Oxaliplatin versus vehicle in cultured mouse dorsal root ganglion explants (rows 1–204 of 409)

Oxaliplatin damages DNA by forming platinum adducts and is a frequent cause of chemotherapy-induced peripheral neuropathy. Wild-type mouse dorsal root ganglion explants were exposed to 50 µM oxaliplatin or vehicle for 48 hours and compared by whole-tissue proteomics. The culture medium contained horse serum and nerve growth factor.

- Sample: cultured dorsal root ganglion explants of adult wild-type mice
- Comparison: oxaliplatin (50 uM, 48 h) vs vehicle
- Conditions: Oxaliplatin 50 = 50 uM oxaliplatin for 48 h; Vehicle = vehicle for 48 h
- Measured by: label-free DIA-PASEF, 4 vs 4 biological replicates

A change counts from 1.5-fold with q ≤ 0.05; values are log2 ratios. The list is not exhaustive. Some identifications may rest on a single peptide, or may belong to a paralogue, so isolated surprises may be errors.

Of 7226 proteins tested, 88 were higher and 321 lower in “Oxaliplatin 50” than in “Vehicle”.

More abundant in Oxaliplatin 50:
Fos (Protein c-Fos): +2.4, q=0.0003; Mt3 (Metallothionein-3): +1.9, q=0.01; Kcnj10 (ATP-sensitive inward rectifier potassium channel 10): +1.7, q=4e-05; Fxyd1 (Phospholemman): +1.3, q=0.002; Thbs1 (Thrombospondin-1): +1.2, q=0.0006; Slc6a1 (Sodium- and chloride-dependent GABA transporter 1): +1.1, q=0.04; Sesn2 (Sestrin-2): +1.1, q=0.01; Rab3a (Ras-related protein Rab-3A): +1.0, q=0.01; Tceal5 (Transcription elongation factor A protein-like 5): +1.0, q=0.01; Rem2 (GTP-binding protein REM 2): +0.9, q=0.001; Kcna3 (Potassium voltage-gated channel subfamily A member 3): +0.9, q=0.002; Slc6a11 (Sodium- and chloride-dependent GABA transporter 3): +0.9, q=0.003; Rcan2 (Calcipressin-2): +0.9, q=0.04; Cyp2d11 (Cytochrome P450 2D11): +0.9, q=0.01; Cd99 (CD99 antigen): +0.9, q=0.02; Daam2 (Disheveled-associated activator of morphogenesis 2): +0.9, q=0.0004; Papln (Papilin): +0.9, q=0.0006; Tmem233 (Transmembrane protein 233): +0.8, q=0.01; Tmem192 (Transmembrane protein 192): +0.8, q=0.006.
Gpx3 (Glutathione peroxidase 3): +0.8, q=0.0003; Iffo1 (Non-homologous end joining factor IFFO1): +0.8, q=0.005; Slc6a13 (Sodium- and chloride-dependent GABA transporter 2): +0.8, q=0.003; Dnajb13 (DnaJ homolog subfamily B member 13): +0.8, q=0.002; Ly6c1 (Lymphocyte antigen 6C1): +0.8, q=0.04; Plcxd3 (PI-PLC X domain-containing protein 3): +0.8, q=0.009; Parm1 (Prostate androgen-regulated mucin-like protein 1 homolog): +0.8, q=0.02; Slc7a2 (Cationic amino acid transporter 2): +0.8, q=0.0006; Mfsd2a (Sodium-dependent lysophosphatidylcholine symporter 1): +0.8, q=0.005; Cldn11 (Claudin-11): +0.8, q=0.002; Cpn1 (Carboxypeptidase N catalytic chain): +0.8, q=0.005; Slc12a2 (Solute carrier family 12 member 2): +0.7, q=0.0007; Snap25 (Synaptosomal-associated protein 25): +0.7, q=0.001; Cav1 (Caveolin-1): +0.7, q=0.0009; Nkiras1 (NF-kappa-B inhibitor-interacting Ras-like protein 1): +0.7, q=0.009; Fmo1 (Flavin-containing monooxygenase 1): +0.7, q=0.001; Acsbg1 (Long-chain-fatty-acid--CoA ligase ACSBG1): +0.7, q=0.0007; Rraga (Ras-related GTP-binding protein A): +0.7, q=0.003; Eif5a2 (Eukaryotic translation initiation factor 5A-2): +0.7, q=0.01.
Gstt2 (Glutathione S-transferase theta-2): +0.7, q=0.02; Abca8a (ABC-type organic anion transporter ABCA8A): +0.7, q=0.004; Gpr37l1 (G-protein coupled receptor 37-like 1): +0.7, q=0.03; Tdrp (Testis development-related protein): +0.7, q=0.01; Aig1 (Androgen-induced gene 1 protein): +0.7, q=0.003; Heph (Hephaestin): +0.7, q=0.002; Prkar1b (cAMP-dependent protein kinase type I-beta regulatory subunit): +0.7, q=0.002; Rab27b (Ras-related protein Rab-27B): +0.7, q=0.003; Cys1 (Cystin-1): +0.7, q=0.01; Gtf2h3 (General transcription factor IIH subunit 3): +0.7, q=0.02; Thbs3 (Thrombospondin-3): +0.7, q=0.007; Cpeb3 (Cytoplasmic polyadenylation element-binding protein 3): +0.7, q=0.009; Rsrp1 (Arginine/serine-rich protein 1): +0.7, q=0.03; Pgrmc1 (Membrane-associated progesterone receptor component 1): +0.7, q=0.0006; Tubb1 (Tubulin beta-1 chain): +0.7, q=0.003; Hexim1 (Protein HEXIM1): +0.7, q=0.003; Tmc5 (Transmembrane channel-like protein 5): +0.7, q=0.01; Luc7l (Putative RNA-binding protein Luc7-like 1): +0.7, q=0.002; Tmub1 (Transmembrane and ubiquitin-like domain-containing protein 1): +0.7, q=0.002.
Phf24 (PHD finger protein 24): +0.7, q=0.01; Abhd3 (Phospholipase ABHD3): +0.7, q=0.002; Fam241b (Protein FAM241B): +0.6, q=0.009; Tmx2 (Thioredoxin-related transmembrane protein 2): +0.6, q=0.0009; Atp1a2 (Sodium/potassium-transporting ATPase subunit alpha-2): +0.6, q=0.002; Gng3 (Guanine nucleotide-binding protein G(I)/G(S)/G(O) subunit gamma-3): +0.6, q=0.02; Haghl (Hydroxyacylglutathione hydrolase-like protein): +0.6, q=0.007; Nrn1l (Neuritin-like protein): +0.6, q=0.004; Fmo5 (Flavin-containing monooxygenase 5): +0.6, q=0.001; Znf622 (Cytoplasmic 60S subunit biogenesis factor ZNF622): +0.6, q=0.003; Edf1 (Endothelial differentiation-related factor 1): +0.6, q=0.009; Slc4a4 (Electrogenic sodium bicarbonate cotransporter 1): +0.6, q=0.002; Nefh (Neurofilament heavy polypeptide): +0.6, q=0.003; Cbr2 (Carbonyl reductase [NADPH] 2): +0.6, q=0.03; Ctsf (Cathepsin F): +0.6, q=0.02; Tpgs2 (Tubulin polyglutamylase complex subunit 2): +0.6, q=0.003; Gstm4 (Glutathione S-transferase Mu 4): +0.6, q=0.03; Gtf2h1 (General transcription factor IIH subunit 1): +0.6, q=0.01; Gpm6a (Neuronal membrane glycoprotein M6-a): +0.6, q=0.003.
Hmbox1 (Homeobox-containing protein 1): +0.6, q=0.003; Ttyh1 (Protein tweety homolog 1): +0.6, q=0.007; Fmo2 (Dimethylaniline monooxygenase [N-oxide-forming] 2): +0.6, q=0.005; Gdap1 (Ganglioside-induced differentiation-associated protein 1): +0.6, q=0.0009; Alox5 (Polyunsaturated fatty acid 5-lipoxygenase): +0.6, q=0.03; Rimkla (N-acetylaspartylglutamate synthase A): +0.6, q=0.002; Hepacam (Hepatic and glial cell adhesion molecule): +0.6, q=0.001; Steap4 (Metalloreductase STEAP4): +0.6, q=0.001; Cnst (Consortin): +0.6, q=0.01.

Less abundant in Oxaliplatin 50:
Spp1 (Osteopontin): -2.3, q=9e-06; Lgals3 (Galectin-3): -2.1, q=9e-06; Gfra1 (GDNF family receptor alpha-1): -2.0, q=6e-06; Timp1 (Metalloproteinase inhibitor 1): -2.0, q=6e-05; Crlf1 (Cytokine receptor-like factor 1): -2.0, q=0.007; Rrp7a (Ribosomal RNA-processing protein 7 homolog A): -1.9, q=0.002; Plat (Tissue-type plasminogen activator): -1.9, q=6e-06; Sema6a (Semaphorin-6A): -1.8, q=0.0009; Ccnd1 (G1/S-specific cyclin-D1): -1.8, q=0.003; Tnc (Tenascin): -1.8, q=1e-05; Igfbp7 (Insulin-like growth factor-binding protein 7): -1.8, q=0.0001; Gfpt2 (Glutamine--fructose-6-phosphate aminotransferase [isomerizing] 2): -1.6, q=0.001; Plod2 (Procollagen-lysine,2-oxoglutarate 5-dioxygenase 2): -1.6, q=0.001; Sez6l (Seizure 6-like protein): -1.6, q=0.0002; P4ha2 (Prolyl 4-hydroxylase subunit alpha-2): -1.6, q=4e-05; Arg1 (Arginase-1): -1.6, q=0.002; Sdc1 (Syndecan-1): -1.6, q=0.003; Eng (Endoglin): -1.5, q=0.002; Pxdn (Peroxidasin homolog): -1.5, q=6e-05; Plxna4 (Plexin-A4): -1.5, q=2e-05; Nes (Nestin): -1.5, q=1e-05; Gpc1 (Glypican-1): -1.5, q=3e-05; Lrrfip1 (Leucine-rich repeat flightless-interacting protein 1): -1.5, q=0.0002; Fbln2 (Fibulin-2): -1.5, q=0.0002; Plin2 (Perilipin-2): -1.5, q=3e-05; Rps19bp1 (Active regulator of SIRT1): -1.5, q=0.0007; Sema7a (Semaphorin-7A): -1.4, q=0.0001; Mcm2 (DNA replication licensing factor MCM2): -1.4, q=0.005; Smad3 (Mothers against decapentaplegic homolog 3): -1.4, q=0.005.
Mxra8 (Matrix remodeling-associated protein 8): -1.4, q=6e-05; Gpr158 (Metabotropic glycine receptor): -1.4, q=7e-05; Hk2 (Hexokinase-2): -1.4, q=3e-05; Nrcam (Neuronal cell adhesion molecule): -1.4, q=4e-05; Rsl1d1 (Ribosomal L1 domain-containing protein 1): -1.4, q=0.0002; Mybbp1a (Myb-binding protein 1A): -1.4, q=2e-05; Plxna2 (Plexin-A2): -1.3, q=9e-05; Rrs1 (Ribosome biogenesis regulatory protein homolog): -1.3, q=6e-05; Ybx3 (Y-box-binding protein 3): -1.3, q=3e-05; Hmox1 (Heme oxygenase 1): -1.3, q=6e-05; Tubb6 (Tubulin beta-6 chain): -1.3, q=0.0006; Ahr: -1.3, q=0.002; Noc2l (Nucleolar complex protein 2 homolog): -1.3, q=0.001; Mmp14 (Matrix metalloproteinase-14): -1.3, q=0.0006; Ebna1bp2 (Probable rRNA-processing protein EBP2): -1.3, q=0.0004; Sfrp1 (Secreted frizzled-related protein 1): -1.3, q=0.001; Pcdhga4 (Protocadherin gamma-A4): -1.3, q=0.0002; Adamts1 (A disintegrin and metalloproteinase with thrombospondin motifs 1): -1.3, q=0.001; Tm4sf1 (Transmembrane 4 L6 family member 1): -1.3, q=0.0008; P4ha1 (Prolyl 4-hydroxylase subunit alpha-1): -1.2, q=0.0001; Cthrc1 (Collagen triple helix repeat-containing protein 1): -1.2, q=0.004; Nol6 (Nucleolar protein 6): -1.2, q=0.0007; Axl (Tyrosine-protein kinase receptor UFO): -1.2, q=0.0007; Utp20 (Small subunit processome component 20 homolog): -1.2, q=0.002; Upp1 (Uridine phosphorylase 1): -1.2, q=6e-05; Ireb2 (Iron-responsive element-binding protein 2): -1.2, q=0.002; Ugdh (UDP-glucose 6-dehydrogenase): -1.2, q=0.0001; Hmga1 (High mobility group protein HMG-I/HMG-Y): -1.2, q=6e-05; Tenm3 (Teneurin-3): -1.2, q=0.0003.
Imp4 (U3 small nucleolar ribonucleoprotein protein IMP4): -1.2, q=0.008; Nifk (MKI67 FHA domain-interacting nucleolar phosphoprotein): -1.2, q=0.0006; Nptx1 (Neuronal pentraxin-1): -1.2, q=4e-05; Surf6 (Surfeit locus protein 6): -1.2, q=0.0007; Vgf (Neurosecretory protein VGF): -1.2, q=7e-05; Wdr46 (WD repeat-containing protein 46): -1.2, q=0.01; Cd63 (CD63 antigen): -1.1, q=0.0002; Rpl7l1 (Large ribosomal subunit protein uL30-like 1): -1.1, q=0.001; Imp3 (U3 small nucleolar ribonucleoprotein protein IMP3): -1.1, q=0.002; Ddx27 (Probable ATP-dependent RNA helicase DDX27): -1.1, q=0.002; Ank2 (Ankyrin-2): -1.1, q=0.0001; Nedd1 (Protein NEDD1): -1.1, q=0.009; Slc16a3 (Monocarboxylate transporter 4): -1.1, q=0.002; Ddx56 (Probable ATP-dependent RNA helicase DDX56): -1.1, q=0.0006; Erc2 (ERC protein 2): -1.1, q=0.0003; Fyttd1 (UAP56-interacting factor): -1.1, q=0.0007; Papss2 (Bifunctional 3'-phosphoadenosine 5'-phosphosulfate synthase 2): -1.1, q=0.006; Nol7 (U3 small nucleolar RNA-associated protein NOL7): -1.1, q=0.0004; Cebpz (CCAAT/enhancer-binding protein zeta): -1.1, q=0.03; Pecam1 (Platelet endothelial cell adhesion molecule): -1.0, q=0.0001; Akr1b7 (Aldo-keto reductase family 1 member B7): -1.0, q=0.0003; Myo10 (Unconventional myosin-X): -1.0, q=0.0005; Fosl2 (Fos-related antigen 2): -1.0, q=0.006; Aatf (Protein AATF): -1.0, q=0.002; Zeb1 (Zinc finger E-box-binding homeobox 1): -1.0, q=0.002; Rrp1b (Ribosomal RNA processing protein 1 homolog B): -1.0, q=0.007; Sdc4 (Syndecan-4): -1.0, q=0.004; Bysl (Bystin): -1.0, q=0.001.

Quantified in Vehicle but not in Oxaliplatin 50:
Slc26a11 (Sodium-independent sulfate anion transporter): 4/4 replicates; Mcm5 (DNA replication licensing factor MCM5): 4/4 replicates; Crtac1 (Cartilage acidic protein 1): 4/4 replicates; Mphosph10 (U3 small nucleolar ribonucleoprotein protein MPP10): 4/4 replicates; Mcm6 (DNA replication licensing factor MCM6): 4/4 replicates; Flt1 (Vascular endothelial growth factor receptor 1): 4/4 replicates; Sema3f (Semaphorin-3F): 4/4 replicates; Wdr74 (WD repeat-containing protein 74): 4/4 replicates; Ptgs2 (Prostaglandin G/H synthase 2): 4/4 replicates; Thbs2 (Thrombospondin-2): 4/4 replicates; Herpud1 (Homocysteine-responsive endoplasmic reticulum-resident ubiquitin-like domain member 1 protein): 4/4 replicates; Znf281 (Zinc finger protein 281): 4/4 replicates; Lrp4 (Low-density lipoprotein receptor-related protein 4): 4/4 replicates; Serpinb2 (Plasminogen activator inhibitor 2, macrophage): 4/4 replicates; Star (Steroidogenic acute regulatory protein, mitochondrial): 4/4 replicates; Gpihbp1 (Glycosylphosphatidylinositol-anchored high density lipoprotein-binding protein 1): 4/4 replicates; Utp14a (U3 small nucleolar RNA-associated protein 14 homolog A): 4/4 replicates; Ttc12 (Tetratricopeptide repeat protein 12): 4/4 replicates; Layn (Layilin): 4/4 replicates; Nrxn3: 4/4 replicates; Il1rn (Interleukin-1 receptor antagonist protein): 4/4 replicates; Clcf1 (Cardiotrophin-like cytokine factor 1): 4/4 replicates; Coch (Cochlin): 4/4 replicates; Prss23 (Serine protease 23): 4/4 replicates.
Hmga2 (High mobility group protein HMGI-C): 4/4 replicates; Ntn1 (Netrin-1): 4/4 replicates; Adgrl4 (Adhesion G protein-coupled receptor L4): 4/4 replicates; Anks1b (Ankyrin repeat and sterile alpha motif domain-containing protein 1B): 4/4 replicates; Frs2 (Fibroblast growth factor receptor substrate 2): 4/4 replicates; Ripk3 (Receptor-interacting serine/threonine-protein kinase 3): 4/4 replicates; Nop53 (Ribosome biogenesis protein NOP53): 4/4 replicates; Nmes1 (Normal mucosa of esophagus-specific gene 1 protein): 4/4 replicates; Anln (Anillin): 4/4 replicates.

Cell-cycle and replication proteins (MCM2, cyclin D1) decrease, and Mcm5 and Mcm6 were not detected with the drug, consistent with reduced proliferation of dividing non-neuronal cells. Injury-associated proteins such as osteopontin, galectin-3 and Gfra1 also fall, while c-Fos and metallothionein-3 rise. Some plasma-type proteins that increase (coagulation factor X, Cpb2, Habp2) may come from the serum in the medium rather than from the ganglia.